Title: At1g77122 (At1g77122) in Arabidopsis thaliana

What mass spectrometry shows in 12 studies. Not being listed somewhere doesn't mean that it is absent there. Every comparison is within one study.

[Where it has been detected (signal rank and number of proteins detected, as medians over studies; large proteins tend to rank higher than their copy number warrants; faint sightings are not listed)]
shoot	no. 1800 of 4800 (2 studies, 1400 to 2200)
seedling	no. 2600 of 5000 (8 studies, middle half 2200 to 2800)
whole plant	no. 3200 of 6500 (3 studies, 2900 to 4200)

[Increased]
carbon starvation vs control with carbon — Arabidopsis thaliana Col-0 plants — 1.9x (n=4)
carbon starvation vs control with carbon, in atg7 knockout — Arabidopsis thaliana plants — 1.7x (n=4)

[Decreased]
nitrogen starvation vs control with nitrogen — Arabidopsis thaliana Col-0 plants — 1.7x (n=4)
nitrogen starvation vs control with nitrogen, in atg5 knockout — Arabidopsis thaliana plants — 1.9x (n=4)
nitrogen starvation vs control with nitrogen, in atg7 knockout — Arabidopsis thaliana plants — 2.1x (n=4)
carbon starvation vs control with carbon, in atg8 nine-gene mutant — Arabidopsis thaliana plants — 2.1x (n=4)
nitrogen starvation vs control with nitrogen, in atg8 nine-gene mutant — Arabidopsis thaliana plants — 2.2x (n=4)